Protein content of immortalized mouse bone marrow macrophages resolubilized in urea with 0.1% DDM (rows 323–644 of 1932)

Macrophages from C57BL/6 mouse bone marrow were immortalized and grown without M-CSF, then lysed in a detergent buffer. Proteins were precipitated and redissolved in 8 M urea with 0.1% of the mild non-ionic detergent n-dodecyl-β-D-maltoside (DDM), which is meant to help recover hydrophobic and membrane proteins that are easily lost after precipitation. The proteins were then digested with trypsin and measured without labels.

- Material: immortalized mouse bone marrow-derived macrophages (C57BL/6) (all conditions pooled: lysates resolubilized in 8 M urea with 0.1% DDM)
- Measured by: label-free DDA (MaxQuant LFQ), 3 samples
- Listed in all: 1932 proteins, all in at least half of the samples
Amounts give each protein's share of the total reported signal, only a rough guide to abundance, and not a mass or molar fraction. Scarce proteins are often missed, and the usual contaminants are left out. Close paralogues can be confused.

323. Nsun2 RNA cytosine C(5)-methyltransferase NSUN2 [Q1HFZ0]; 0.058%
324. Stip1 Stress-induced-phosphoprotein 1 [Q60864]; 0.058%
325. Pcbp1 Poly(rC)-binding protein 1 [P60335]; 0.058%
326. Eif4g1 Eukaryotic translation initiation factor 4 gamma 1 [Q6NZJ6]; 0.058%
327. Asph Aspartyl/asparaginyl beta-hydroxylase [Q8BSY0]; 0.058%
328. Plec Plectin [Q9QXS1]; 0.057%
329. Fermt3 Fermitin family homolog 3 [Q8K1B8]; 0.057%
330. Psmd2 26S proteasome non-ATPase regulatory subunit 2 [Q8VDM4]; 0.057%
331. Snrpb/Snrpn Small nuclear ribonucleoprotein-associated protein B [P27048]; 0.057%
332. Cct2 T-complex protein 1 subunit beta [P80314]; 0.056%
333. Eif4h Eukaryotic translation initiation factor 4H [Q9WUK2]; 0.056%
334. Eif2s3x/Eif2s3y Eukaryotic translation initiation factor 2 subunit 3, X-linked [Q9Z0N1]; 0.056%
335. Rps26 Small ribosomal subunit protein eS26 [P62855]; 0.056%
336. Atp1b3 Sodium/potassium-transporting ATPase subunit beta-3 [P97370]; 0.056%
337. Chtop Chromatin target of PRMT1 protein [Q9CY57]; 0.055%
338. Kars1 Lysine--tRNA ligase [Q99MN1]; 0.055%
339. Uap1l1 UDP-N-acetylhexosamine pyrophosphorylase-like protein 1 [Q3TW96]; 0.055%
340. Napa Alpha-soluble NSF attachment protein [Q9DB05]; 0.055%
341. Pdap1 28 kDa heat- and acid-stable phosphoprotein [Q3UHX2]; 0.054%
342. Capn2 Calpain-2 catalytic subunit [O08529]; 0.054%
343. Rcc2 Protein RCC2 [Q8BK67]; 0.054%
344. Rpl37a Large ribosomal subunit protein eL43 [P61514]; 0.054%
345. Atp2b1 Plasma membrane calcium-transporting ATPase 1 [G5E829]; 0.054%
346. Hsph1 Heat shock protein 105 kDa [Q61699]; 0.054%
347. Trim28 Transcription intermediary factor 1-beta [Q62318]; 0.054%
348. Shtn1 Shootin-1 [Q8K2Q9]; 0.054%
349. Chchd3 MICOS complex subunit Mic19 [Q9CRB9]; 0.053%
350. Nap1l1 Nucleosome assembly protein 1-like 1 [P28656]; 0.053%
351. Cdc42 Cell division control protein 42 homolog [P60766]; 0.053%
352. Rpl36 Large ribosomal subunit protein eL36 [P47964]; 0.053%
353. Ndufa8 NADH dehydrogenase [ubiquinone] 1 alpha subcomplex subunit 8 [Q9DCJ5]; 0.053%
354. Lmnb1 Lamin-B1 [P14733]; 0.053%
355. Rab1a Ras-related protein Rab-1A [P62821]; 0.052%
356. Ptpn6 Tyrosine-protein phosphatase non-receptor type 6 [P29351]; 0.052%
357. Farsb Phenylalanine--tRNA ligase beta subunit [Q9WUA2]; 0.052%
358. Yars1 Tyrosine--tRNA ligase, cytoplasmic [Q91WQ3]; 0.052%
359. Ppp1ca Serine/threonine-protein phosphatase PP1-alpha catalytic subunit [P62137]; 0.052%
360. Srprb Signal recognition particle receptor subunit beta [P47758]; 0.052%
361. Hnrnpab Heterogeneous nuclear ribonucleoprotein A/B [Q99020]; 0.051%
362. Actn4 Alpha-actinin-4 [P57780]; 0.051%
363. Uqcrq Cytochrome b-c1 complex subunit 8 [Q9CQ69]; 0.051%
364. Blvra Biliverdin reductase A [Q9CY64]; 0.051%
365. Lsp1 Lymphocyte-specific protein 1 [P19973]; 0.051%
366. Dync1h1 Cytoplasmic dynein 1 heavy chain 1 [Q9JHU4]; 0.051%
367. Ogdh 2-oxoglutarate dehydrogenase complex component E1 [Q60597]; 0.05%
368. Dars1 Aspartate--tRNA ligase, cytoplasmic [Q922B2]; 0.05%
369. Dbnl Drebrin-like protein [Q62418]; 0.05%
370. Nono Non-POU domain-containing octamer-binding protein [Q99K48]; 0.05%
371. Pycr2 Pyrroline-5-carboxylate reductase 2 [Q922Q4]; 0.05%
372. Cybb NADPH oxidase 2 [Q61093]; 0.05%
373. Micos10 MICOS complex subunit Mic10 [Q7TNS2]; 0.05%
374. Rbm3 RNA-binding protein 3 [O89086]; 0.05%
375. Psmb4 Proteasome subunit beta type-4 [P99026]; 0.05%
376. Rps15a Small ribosomal subunit protein uS8 [P62245]; 0.05%
377. Adh5 Alcohol dehydrogenase class-3 [P28474]; 0.049%
378. Ppp2r1a Serine/threonine-protein phosphatase 2A 65 kDa regulatory subunit A alpha isoform [Q76MZ3]; 0.049%
379. Clic1 Chloride intracellular channel protein 1 [Q9Z1Q5]; 0.049%
380. Pgls 6-phosphogluconolactonase [Q9CQ60]; 0.048%
381. Fasn Fatty acid synthase [P19096]; 0.048%
382. Vasp Vasodilator-stimulated phosphoprotein [P70460]; 0.048%
383. Gng2 Guanine nucleotide-binding protein G(I)/G(S)/G(O) subunit gamma-2 [P63213]; 0.048%
384. Srrt Serrate RNA effector molecule homolog [Q99MR6]; 0.048%
385. Ppid Peptidyl-prolyl cis-trans isomerase D [Q9CR16]; 0.048%
386. Sirpa Tyrosine-protein phosphatase non-receptor type substrate 1 [P97797]; 0.048%
387. Dld Dihydrolipoyl dehydrogenase, mitochondrial [O08749]; 0.047%
388. Vamp3 Vesicle-associated membrane protein 3 [P63024]; 0.047%
389. Suclg1 Succinate--CoA ligase [ADP/GDP-forming] subunit alpha, mitochondrial [Q9WUM5]; 0.047%
390. Sarnp SAP domain-containing ribonucleoprotein [Q9D1J3]; 0.046%
391. Gusb Beta-glucuronidase [P12265]; 0.046%
392. Pcnp PEST proteolytic signal-containing nuclear protein [Q6P8I4]; 0.046%
393. Coro1c Coronin-1C [Q9WUM4]; 0.046%
394. Tardbp TAR DNA-binding protein 43 [Q921F2]; 0.046%
395. Pfkl ATP-dependent 6-phosphofructokinase, liver type [P12382]; 0.046%
396. Immt MICOS complex subunit Mic60 [Q8CAQ8]; 0.046%
397. Hnrnpf Heterogeneous nuclear ribonucleoprotein F [Q9Z2X1]; 0.045%
398. Eif3d Eukaryotic translation initiation factor 3 subunit D [O70194]; 0.045%
399. Txnl1 Thioredoxin-like protein 1 [Q8CDN6]; 0.045%
400. Rplp0 Large ribosomal subunit protein uL10 [P14869]; 0.045%
401. Aldh18a1 Delta-1-pyrroline-5-carboxylate synthase [Q9Z110]; 0.045%
402. Psme2 Proteasome activator complex subunit 2 [P97372]; 0.044%
403. Nolc1 Nucleolar and coiled-body phosphoprotein 1 [E9Q5C9]; 0.044%
404. Gspt1/Gspt2 Eukaryotic peptide chain release factor GTP-binding subunit ERF3A [Q8R050]; 0.044%
405. Psma4 Proteasome subunit alpha type-4 [Q9R1P0]; 0.044%
406. Oas3 2'-5'-oligoadenylate synthase 3 [Q8VI93]; 0.043%
407. Ctbp2 C-terminal-binding protein 2 [P56546]; 0.043%
408. Psmb10 Proteasome subunit beta type-10 [O35955]; 0.043%
409. Ass1 Argininosuccinate synthase [P16460]; 0.043%
410. Chchd2 Coiled-coil-helix-coiled-coil-helix domain-containing protein 2 [Q9D1L0]; 0.043%
411. Hk3 Hexokinase-3 [Q3TRM8]; 0.043%
412. Pdia4 Protein disulfide-isomerase A4 [P08003]; 0.043%
413. Pdxk Pyridoxal kinase [Q8K183]; 0.043%
414. Gnai2 Guanine nucleotide-binding protein G(i) subunit alpha-2 [P08752]; 0.043%
415. Psmc5 26S proteasome regulatory subunit 8 [P62196]; 0.043%
416. Prdx2 Peroxiredoxin-2 [Q61171]; 0.043%
417. Ftl1 Ferritin light chain 1 [P29391]; 0.043%
418. Cyc1 Cytochrome c1, heme protein, mitochondrial [Q9D0M3]; 0.042%
419. Sfxn3 Sideroflexin-3 [Q91V61]; 0.042%
420. Dab2 Disabled homolog 2 [P98078]; 0.042%
421. Adsl Adenylosuccinate lyase [P54822]; 0.042%
422. Psma3 Proteasome subunit alpha type-3 [O70435]; 0.042%
423. Eif5a/Eif5a2 Eukaryotic translation initiation factor 5A-1 [P63242]; 0.041%
424. Clic4 Chloride intracellular channel protein 4 [Q9QYB1]; 0.041%
425. Tubb6 Tubulin beta-6 chain [Q922F4]; 0.041%
426. Ruvbl1 RuvB-like 1 [P60122]; 0.041%
427. Ranbp1 Ran-specific GTPase-activating protein [P34022]; 0.041%
428. Gfus GDP-L-fucose synthase [P23591]; 0.04%
429. Lgals1 Galectin-1 [P16045]; 0.04%
430. Aifm1 Apoptosis-inducing factor 1, mitochondrial [Q9Z0X1]; 0.04%
431. Eif4b Eukaryotic translation initiation factor 4B [Q8BGD9]; 0.04%
432. Cox6a1 Cytochrome c oxidase subunit 6A1, mitochondrial [P43024]; 0.04%
433. Septin9 Septin-9 [Q80UG5]; 0.04%
434. Elmo1 Engulfment and cell motility protein 1 [Q8BPU7]; 0.04%
435. Stmn1 Stathmin [P54227]; 0.04%
436. Gnb2 Guanine nucleotide-binding protein G(I)/G(S)/G(T) subunit beta-2 [P62880]; 0.04%
437. Fh Fumarate hydratase, mitochondrial [P97807]; 0.04%
438. Rtcb RNA-splicing ligase RtcB homolog [Q99LF4]; 0.039%
439. Hsd17b4 Peroxisomal multifunctional enzyme type 2 [P51660]; 0.039%
440. Pld4 5'-3' exonuclease PLD4 [Q8BG07]; 0.039%
441. Gng12 Guanine nucleotide-binding protein G(I)/G(S)/G(O) subunit gamma-12 [Q9DAS9]; 0.039%
442. Acy1 Aminoacylase-1 [Q99JW2]; 0.039%
443. Cs Citrate synthase, mitochondrial [Q9CZU6]; 0.039%
444. G3bp2 Ras GTPase-activating protein-binding protein 2 [P97379]; 0.039%
445. Idh3g Isocitrate dehydrogenase [NAD] subunit gamma 1, mitochondrial [P70404]; 0.038%
446. Igbp1 Immunoglobulin-binding protein 1 [Q61249]; 0.038%
447. Eif3c Eukaryotic translation initiation factor 3 subunit C [Q8R1B4]; 0.038%
448. Txnrd1 Thioredoxin reductase 1, cytoplasmic [Q9JMH6]; 0.038%
449. Matr3 Matrin-3 [Q8K310]; 0.038%
450. Spr Sepiapterin reductase [Q64105]; 0.038%
451. Acat1 Acetyl-CoA acetyltransferase, mitochondrial [Q8QZT1]; 0.038%
452. Pak2 Serine/threonine-protein kinase PAK 2 [Q8CIN4]; 0.038%
453. Bod1l Biorientation of chromosomes in cell division protein 1-like 1 [E9Q6J5]; 0.037%
454. Hyou1 Hypoxia up-regulated protein 1 [Q9JKR6]; 0.037%
455. Copa Coatomer subunit alpha [Q8CIE6]; 0.037%
456. Qars1 Glutamine--tRNA ligase [Q8BML9]; 0.037%
457. Acadm Medium-chain specific acyl-CoA dehydrogenase, mitochondrial [P45952]; 0.036%
458. Mybbp1a Myb-binding protein 1A [Q7TPV4]; 0.036%
459. Rps27a/Ubb/Ubc Ubiquitin-ribosomal protein eS31 fusion protein [P62983]; 0.036%
460. Psmc1 26S proteasome regulatory subunit 4 [P62192]; 0.036%
461. Ppp5c Serine/threonine-protein phosphatase 5 [Q60676]; 0.036%
462. Ube2m NEDD8-conjugating enzyme Ubc12 [P61082]; 0.036%
463. Sdf2l1 Stromal cell-derived factor 2-like protein 1 [Q9ESP1]; 0.036%
464. Etfa Electron transfer flavoprotein subunit alpha, mitochondrial [Q99LC5]; 0.036%
465. Fkbp1a Peptidyl-prolyl cis-trans isomerase FKBP1A [P26883]; 0.036%
466. Chmp4b Charged multivesicular body protein 4b [Q9D8B3]; 0.036%
467. Hdlbp Vigilin [Q8VDJ3]; 0.036%
468. Btf3 Transcription factor BTF3 [Q64152]; 0.036%
469. Cacybp Calcyclin-binding protein [Q9CXW3]; 0.036%
470. Ybx1 Y-box-binding protein 1 [P62960]; 0.036%
471. Ddx21 Nucleolar RNA helicase 2 [Q9JIK5]; 0.035%
472. Ptprc Receptor-type tyrosine-protein phosphatase C [P06800]; 0.035%
473. Creg1 Protein CREG1 [O88668]; 0.035%
474. Ssbp1 Single-stranded DNA-binding protein, mitochondrial [Q9CYR0]; 0.035%
475. Psmd9 26S proteasome non-ATPase regulatory subunit 9 [Q9CR00]; 0.035%
476. Spp1 Osteopontin [P10923]; 0.035%
477. Thrap3 Thyroid hormone receptor-associated protein 3 [Q569Z6]; 0.035%
478. Pdia6 Protein disulfide-isomerase A6 [Q922R8]; 0.035%
479. Hmox1 Heme oxygenase 1 [P14901]; 0.035%
480. Psmc2 26S proteasome regulatory subunit 7 [P46471]; 0.035%
481. Sdhb Succinate dehydrogenase [ubiquinone] iron-sulfur subunit, mitochondrial [Q9CQA3]; 0.035%
482. Gclm Glutamate--cysteine ligase regulatory subunit [O09172]; 0.035%
483. Pabpc1 Polyadenylate-binding protein 1 [P29341]; 0.034%
484. Isyna1 Inositol-3-phosphate synthase 1 [Q9JHU9]; 0.034%
485. Bpnt1 3'(2'),5'-bisphosphate nucleotidase 1 [Q9Z0S1]; 0.034%
486. Coro7 Coronin-7 [Q9D2V7]; 0.034%
487. Lonp1 Lon protease homolog, mitochondrial [Q8CGK3]; 0.034%
488. Hadhb Trifunctional enzyme subunit beta, mitochondrial [Q99JY0]; 0.034%
489. Abhd12 Lysophosphatidylserine lipase ABHD12 [Q99LR1]; 0.034%
490. Capza2 F-actin-capping protein subunit alpha-2 [P47754]; 0.034%
491. Uso1 General vesicular transport factor p115 [Q9Z1Z0]; 0.033%
492. Cycs Cytochrome c, somatic [P62897]; 0.033%
493. Gstm1 Glutathione S-transferase Mu 1 [P10649]; 0.033%
494. Mri1 Methylthioribose-1-phosphate isomerase [Q9CQT1]; 0.033%
495. Picalm Phosphatidylinositol-binding clathrin assembly protein [Q7M6Y3]; 0.033%
496. Sh3gl1 Endophilin-A2 [Q62419]; 0.033%
497. Gart Trifunctional purine biosynthetic protein adenosine-3 [Q64737]; 0.033%
498. Etfb Electron transfer flavoprotein subunit beta [Q9DCW4]; 0.033%
499. Slc25a24 Mitochondrial adenyl nucleotide antiporter SLC25A24 [Q8BMD8]; 0.033%
500. Plekho2 Pleckstrin homology domain-containing family O member 2 [Q8K124]; 0.033%
501. Uqcrc1 Cytochrome b-c1 complex subunit 1, mitochondrial [Q9CZ13]; 0.033%
502. Tmed9 Transmembrane emp24 domain-containing protein 9 [Q99KF1]; 0.033%
503. Set Protein SET [Q9EQU5]; 0.033%
504. Itgam Integrin alpha-M [P05555]; 0.033%
505. Atp5mg ATP synthase F(0) complex subunit g, mitochondrial [Q9CPQ8]; 0.033%
506. Psmb8 Proteasome subunit beta type-8 [P28063]; 0.033%
507. Atp6v1d V-type proton ATPase subunit D [P57746]; 0.033%
508. Cdc37 Hsp90 co-chaperone Cdc37 [Q61081]; 0.033%
509. Osbpl8 Oxysterol-binding protein-related protein 8 [B9EJ86]; 0.033%
510. Gns N-acetylglucosamine-6-sulfatase [Q8BFR4]; 0.033%
511. Itgb2 Integrin beta-2 [P11835]; 0.032%
512. Tcof1 Treacle protein [O08784]; 0.032%
513. Prpf19 Pre-mRNA-processing factor 19 [Q99KP6]; 0.032%
514. Eif2s1 Eukaryotic translation initiation factor 2 subunit 1 [Q6ZWX6]; 0.032%
515. H1-1 Histone H1.1 [P43275]; 0.032%
516. Pcmt1 Protein-L-isoaspartate(D-aspartate) O-methyltransferase [P23506]; 0.032%
517. St13 Hsc70-interacting protein [Q99L47]; 0.032%
518. Rbm14 RNA-binding protein 14 [Q8C2Q3]; 0.032%
519. Srm Spermidine synthase [Q64674]; 0.032%
520. Rab5b Ras-related protein Rab-5B [P61021]; 0.032%
521. Tomm34 Mitochondrial import receptor subunit TOM34 [Q9CYG7]; 0.032%
522. Fkbp4 Peptidyl-prolyl cis-trans isomerase FKBP4 [P30416]; 0.032%
523. Psmc6 26S proteasome regulatory subunit 10B [P62334]; 0.032%
524. Sub1 Activated RNA polymerase II transcriptional coactivator p15 [P11031]; 0.032%
525. Rac1/Rac3 Ras-related C3 botulinum toxin substrate 1 [P63001]; 0.032%
526. Aars1 Alanine--tRNA ligase, cytoplasmic [Q8BGQ7]; 0.031%
527. Idh1 Isocitrate dehydrogenase [NADP] cytoplasmic [O88844]; 0.031%
528. Aimp1 Aminoacyl tRNA synthase complex-interacting multifunctional protein 1 [P31230]; 0.031%
529. Sars1 Serine--tRNA ligase, cytoplasmic [P26638]; 0.031%
530. Por NADPH--cytochrome P450 reductase [P37040]; 0.031%
531. Hdac1 Histone deacetylase 1 [O09106]; 0.031%
532. Hmgb2 High mobility group protein B2 [P30681]; 0.031%
533. Lrp1 Prolow-density lipoprotein receptor-related protein 1 [Q91ZX7]; 0.031%
534. Gmip GEM-interacting protein [Q6PGG2]; 0.031%
535. Fip1l1 Pre-mRNA 3'-end-processing factor FIP1 [Q9D824]; 0.031%
536. Vapa Vesicle-associated membrane protein-associated protein A [Q9WV55]; 0.031%, found in 2 of 3
537. Acadvl Very long-chain specific acyl-CoA dehydrogenase, mitochondrial [P50544]; 0.031%
538. Epb41l2 Band 4.1-like protein 2 [O70318]; 0.031%
539. Hk1 Hexokinase-1 [P17710]; 0.031%
540. Tecr Very-long-chain enoyl-CoA reductase [Q9CY27]; 0.031%
541. Iars1 Isoleucine--tRNA ligase, cytoplasmic [Q8BU30]; 0.03%
542. Gps1 COP9 signalosome complex subunit 1 [Q99LD4]; 0.03%
543. Dlat Dihydrolipoyllysine-residue acetyltransferase component of pyruvate dehydrogenase complex, mitochondrial [Q8BMF4]; 0.03%
544. Ptbp1 Polypyrimidine tract-binding protein 1 [P17225]; 0.03%
545. Tor1aip1 Torsin-1A-interacting protein 1 [Q921T2]; 0.03%
546. Snx6 Sorting nexin-6 [Q6P8X1]; 0.03%
547. Psme1 Proteasome activator complex subunit 1 [P97371]; 0.03%
548. Dcxr L-xylulose reductase [Q91X52]; 0.03%
549. Lsm12 Protein LSM12 [Q9D0R8]; 0.03%
550. Lgmn Legumain [O89017]; 0.03%
551. Acads Short-chain specific acyl-CoA dehydrogenase, mitochondrial [Q07417]; 0.03%
552. Slc3a2 Amino acid transporter heavy chain SLC3A2 [P10852]; 0.029%
553. Nars1 Asparagine--tRNA ligase, cytoplasmic [Q8BP47]; 0.029%
554. Acly ATP-citrate synthase [Q91V92]; 0.029%
555. Ruvbl2 RuvB-like 2 [Q9WTM5]; 0.029%
556. Bclaf1 Bcl-2-associated transcription factor 1 [Q8K019]; 0.029%
557. Slirp SRA stem-loop-interacting RNA-binding protein, mitochondrial [Q9D8T7]; 0.029%
558. Acot7 Cytosolic acyl coenzyme A thioester hydrolase [Q91V12]; 0.029%
559. Rac2 Ras-related C3 botulinum toxin substrate 2 [Q05144]; 0.029%
560. Ccdc22 Coiled-coil domain-containing protein 22 [Q9JIG7]; 0.029%
561. Rpl39 Large ribosomal subunit protein eL39 [P62892]; 0.029%
562. Mvp Major vault protein [Q9EQK5]; 0.029%
563. Ubap2l Ubiquitin-associated protein 2-like [Q80X50]; 0.029%
564. Lrpprc Leucine-rich PPR motif-containing protein, mitochondrial [Q6PB66]; 0.029%
565. Asns Asparagine synthetase [glutamine-hydrolyzing] [Q61024]; 0.029%
566. Arpc2 Actin-related protein 2/3 complex subunit 2 [Q9CVB6]; 0.029%
567. Spag9 C-Jun-amino-terminal kinase-interacting protein 4 [Q58A65]; 0.028%
568. Fnbp1 Formin-binding protein 1 [Q80TY0]; 0.028%
569. Bax Apoptosis regulator BAX [Q07813]; 0.028%
570. Irag2 Inositol 1,4,5-triphosphate receptor associated 2 [Q60664]; 0.028%
571. Prrc2c Protein PRRC2C [Q3TLH4]; 0.028%
572. Prdx6 Peroxiredoxin-6 [O08709]; 0.028%
573. Ganab Neutral alpha-glucosidase AB [Q8BHN3]; 0.028%
574. Sugt1 Protein SGT1 homolog [Q9CX34]; 0.028%, found in 2 of 3
575. Hmox2 Heme oxygenase 2 [O70252]; 0.028%
576. Acp1 Low molecular weight phosphotyrosine protein phosphatase [Q9D358]; 0.028%
577. Ndrg1 Protein NDRG1 [Q62433]; 0.028%
578. Acaa2 3-ketoacyl-CoA thiolase, mitochondrial [Q8BWT1]; 0.028%
579. Ahsa1 Activator of 90 kDa heat shock protein ATPase homolog 1 [Q8BK64]; 0.028%
580. Snx12 Sorting nexin-12 [O70493]; 0.028%
581. Bin2 Bridging integrator 2 [D3Z6Q9]; 0.028%
582. Pls3 Plastin-3 [Q99K51]; 0.028%
583. Iars2 Isoleucine--tRNA ligase, mitochondrial [Q8BIJ6]; 0.028%
584. Hnrnpul2 Heterogeneous nuclear ribonucleoprotein U-like protein 2 [Q00PI9]; 0.027%
585. Gatm Glycine amidinotransferase, mitochondrial [Q9D964]; 0.027%
586. S100a10 Protein S100-A10 [P08207]; 0.027%
587. Oxct1 Succinyl-CoA:3-ketoacid coenzyme A transferase 1, mitochondrial [Q9D0K2]; 0.027%
588. Dlst Dihydrolipoyllysine-residue succinyltransferase component of 2-oxoglutarate dehydrogenase complex, mitochondrial [Q9D2G2]; 0.027%
589. Sf3a3 Splicing factor 3A subunit 3 [Q9D554]; 0.027%
590. Ddost Dolichyl-diphosphooligosaccharide--protein glycosyltransferase 48 kDa subunit [O54734]; 0.027%
591. Eif3h Eukaryotic translation initiation factor 3 subunit H [Q91WK2]; 0.027%
592. Hars1 Histidine--tRNA ligase, cytoplasmic [Q61035]; 0.027%
593. Pin4 Peptidyl-prolyl cis-trans isomerase NIMA-interacting 4 [Q9CWW6]; 0.027%
594. Pdha1 Pyruvate dehydrogenase E1 component subunit alpha, somatic form, mitochondrial [P35486]; 0.027%
595. Twf1 Twinfilin-1 [Q91YR1]; 0.027%
596. Dnm2 Dynamin-2 [P39054]; 0.027%
597. Rps9 Small ribosomal subunit protein uS4 [Q6ZWN5]; 0.027%
598. Srsf5 Serine/arginine-rich splicing factor 5 [O35326]; 0.027%
599. Tpm4 Tropomyosin alpha-4 chain [Q6IRU2]; 0.027%
600. Psmb1 Proteasome subunit beta type-1 [O09061]; 0.027%
601. Ahcy Adenosylhomocysteinase [P50247]; 0.027%
602. Rpl36a Large ribosomal subunit protein eL42 [P83882]; 0.027%
603. Srrm2 Serine/arginine repetitive matrix protein 2 [Q8BTI8]; 0.027%
604. Sec24b SEC24 homolog B, COPII coat complex component [Q80ZX0]; 0.027%
605. Rbm8a RNA-binding protein 8A [Q9CWZ3]; 0.027%
606. Psmd11 26S proteasome non-ATPase regulatory subunit 11 [Q8BG32]; 0.027%
607. Cops3 COP9 signalosome complex subunit 3 [O88543]; 0.026%
608. Tmed10 Transmembrane emp24 domain-containing protein 10 [Q9D1D4]; 0.026%
609. Copb1 Coatomer subunit beta [Q9JIF7]; 0.026%
610. Ddx17 Probable ATP-dependent RNA helicase DDX17 [Q501J6]; 0.026%
611. Pycr3 Pyrroline-5-carboxylate reductase 3 [Q9DCC4]; 0.026%
612. Itpa Inosine triphosphate pyrophosphatase [Q9D892]; 0.026%
613. Adrm1 Proteasomal ubiquitin receptor ADRM1 [Q9JKV1]; 0.026%
614. H2-K1 H-2 class I histocompatibility antigen, K-B alpha chain [P01901]; 0.026%
615. Cand1 Cullin-associated NEDD8-dissociated protein 1 [Q6ZQ38]; 0.026%
616. Hadha Trifunctional enzyme subunit alpha, mitochondrial [Q8BMS1]; 0.026%
617. Sgpl1 Sphingosine-1-phosphate lyase 1 [Q8R0X7]; 0.026%
618. Bcat2 Branched-chain-amino-acid aminotransferase, mitochondrial [O35855]; 0.026%
619. Sec31a Protein transport protein Sec31A [Q3UPL0]; 0.026%
620. Mapk3 Mitogen-activated protein kinase 3 [Q63844]; 0.026%
621. Plcg2 1-phosphatidylinositol 4,5-bisphosphate phosphodiesterase gamma-2 [Q8CIH5]; 0.026%
622. Wtap Pre-mRNA-splicing regulator WTAP [Q9ER69]; 0.025%
623. Snrpe Small nuclear ribonucleoprotein E [P62305]; 0.025%
624. Atp6v1c1 V-type proton ATPase subunit C 1 [Q9Z1G3]; 0.025%
625. Eea1 Early endosome antigen 1 [Q8BL66]; 0.025%
626. Ptbp3 Polypyrimidine tract-binding protein 3 [Q8BHD7]; 0.025%
627. Tfg TFG protein [Q9Z1A1]; 0.025%
628. Prpf3 U4/U6 small nuclear ribonucleoprotein Prp3 [Q922U1]; 0.025%
629. Rnpep Aminopeptidase B [Q8VCT3]; 0.025%
630. Prkaca cAMP-dependent protein kinase catalytic subunit alpha [P05132]; 0.025%
631. Rab7a Ras-related protein Rab-7a [P51150]; 0.025%
632. Septin11 Septin-11 [Q8C1B7]; 0.025%
633. Ssb Lupus La protein homolog [P32067]; 0.025%, found in 2 of 3
634. Thumpd1 THUMP domain-containing protein 1 [Q99J36]; 0.025%
635. Cmpk1 UMP-CMP kinase [Q9DBP5]; 0.025%
636. Atxn2l Ataxin-2-like protein [Q7TQH0]; 0.025%
637. Fen1 Flap endonuclease 1 [P39749]; 0.025%
638. Cd44 CD44 antigen [P15379]; 0.025%
639. Arhgef2 Rho guanine nucleotide exchange factor 2 [Q60875]; 0.025%
640. Septin2 Septin-2 [P42208]; 0.025%
641. Rpn2 Dolichyl-diphosphooligosaccharide--protein glycosyltransferase subunit 2 [Q9DBG6]; 0.025%
642. Sf1 Splicing factor 1 [Q64213]; 0.025%
643. Atp6v1h V-type proton ATPase subunit H [Q8BVE3]; 0.025%
644. Rab10 Ras-related protein Rab-10 [P61027]; 0.025%